## Acinetobacter baumannii feoB Ferrous iron transport protein B

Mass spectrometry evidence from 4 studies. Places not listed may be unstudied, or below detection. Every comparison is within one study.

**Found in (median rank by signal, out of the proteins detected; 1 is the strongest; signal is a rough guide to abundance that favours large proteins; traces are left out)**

  cultured cells — no. 1100 of 2300 (1 study)

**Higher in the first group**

  cultured Acinetobacter baumannii multi-drug resistant environmental strain AB472 cells grown in LB broth; lyophilized vs flash-frozen cell pellets before bead-beating: 47-fold (n=5)

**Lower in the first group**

  whole-cell lysates of Acinetobacter baumannii AB5075 grown in LB; surA skp degP triple knockout vs wild type: 1.7-fold (n=3)

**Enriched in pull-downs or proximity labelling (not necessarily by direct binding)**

  Acinetobacter baumannii ATCC 17978 cultures, streptavidin pull-downs after photoaffinity labelling; 1x MIC photoaffinity probe with UV vs DMSO control without probe: 2.2-fold (n=4)
  Acinetobacter baumannii ATCC 17978 cultures, streptavidin pull-downs after photoaffinity labelling; 1x MIC photoaffinity probe with UV vs the same probe without UV: 2.3-fold (n=4)